Sus scrofa RIDA 2-iminobutanoate/2-iminopropanoate deaminase

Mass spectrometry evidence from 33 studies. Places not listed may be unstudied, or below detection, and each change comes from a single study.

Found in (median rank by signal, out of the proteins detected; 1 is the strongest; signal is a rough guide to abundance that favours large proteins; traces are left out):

* liver  no. 100 of 3700 (2 studies, 87 to 120)
* pancreas  no. 160 of 6500 (2 studies, 130 to 190)
* kidney  no. 370 of 3300 (1 study)
* sperm  no. 340 of 1500 (2 studies, 240 to 440)
* sperm  no. 410 of 1700 (1 study)
* pancreatic ductal organoids  no. 1000 of 8300 (1 study)
* IPEC-J2 cells (Sus scrofa with Salmonella enterica)  no. 500 of 2100 (1 study)
* IPEC-J2 cells  no. 510 of 2000 (1 study)
* cerebral cortex  no. 810 of 4600 (1 study)
* skeletal muscle  no. 360 of 780 (1 study)
* stomach pylorus  no. 720 of 3000 (1 study)
* lung  no. 750 of 2800 (2 studies, 440 to 1100)
* heart left ventricle  no. 870 of 3500 (1 study)
* heart  no. 820 of 2400 (1 study)
* caudate nucleus  no. 1300 of 5100 (1 study)
* jejunum  no. 1100 of 3500 (1 study)
* vocal fold  no. 780 of 1600 (1 study)
* proximal colon  no. 1200 of 3500 (1 study)
* endometrium  no. 1500 of 5100 (1 study)
* lung  no. 1400 of 4200 (2 studies, 1200 to 1500)
* airway leukocytes  no. 1100 of 2400 (1 study)
* anterior pituitary cells  no. 1900 of 6400 (1 study)
* distal colon  no. 1400 of 3200 (1 study)
* fermented sausage (Sus scrofa with Lactococcus lactis)  no. 1200 of 1900 (1 study)
* lung lower lobe  no. 1600 of 3200 (1 study)
* stomach fundus  no. 1400 of 2400 (1 study)
* duodenum  no. 1800 of 3500 (1 study)
* lung upper lobe  no. 1700 of 2900 (1 study)
* skeletal muscle  no. 1800 of 3000 (1 study)
* breast  no. 1500 of 2200 (1 study)
* ileum  no. 1900 of 3300 (1 study)
* pituitary gland  no. 3300 of 6400 (1 study)

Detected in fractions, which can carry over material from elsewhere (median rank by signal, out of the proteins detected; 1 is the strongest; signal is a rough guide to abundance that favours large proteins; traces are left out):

* liver, microsomes  no. 300 of 1600 (1 study)
* seminal plasma, extracellular vesicles  no. 380 of 1700 (2 studies, 350 to 400)
* gastric parietal cells, stimulation-associated vesicles  no. 640 of 2400 (1 study)
* gastric parietal cells, tubulovesicles  no. 710 of 2400 (1 study)

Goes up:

* backfat of Ningxiang barrow pigs | 240 days vs 60 days of age | 1.5x (n=3)
* blood plasma of female Yorkshire pigs depleted of abundant proteins, 36 h into the experiment | abdominal sepsis with early APRV vs sham laparotomy | 7.9x (n=4)

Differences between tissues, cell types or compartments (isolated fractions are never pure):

* gastrointestinal mucus of adult pig | jejunum vs proximal colon | 1.4x higher (n=3)